== Oryza sativa RPL11, Large ribosomal subunit protein uL5 ==

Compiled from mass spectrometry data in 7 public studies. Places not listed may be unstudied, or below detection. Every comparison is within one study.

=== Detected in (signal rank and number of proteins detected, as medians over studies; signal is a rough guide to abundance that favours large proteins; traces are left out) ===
• seed	no. 140 of 6000 (1 study)
• leaf	no. 240 of 6200 (5 studies, 80 to 700)
• shoot	no. 250 of 4300 (1 study)
• shoot (Oryza sativa with Rhizoctonia solani)	no. 250 of 4300 (1 study)
• seedling	no. 280 of 4200 (1 study)
• leaf (Oryza sativa with Magnaporthe oryzae)	no. 240 of 2300 (1 study)

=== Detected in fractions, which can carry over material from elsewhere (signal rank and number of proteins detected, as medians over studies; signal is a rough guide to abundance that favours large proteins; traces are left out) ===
• shoot, extracellular vesicles	no. 120 of 3900 (1 study)
• shoot, extracellular vesicles (Oryza sativa with Rhizoctonia solani)	no. 160 of 3300 (1 study)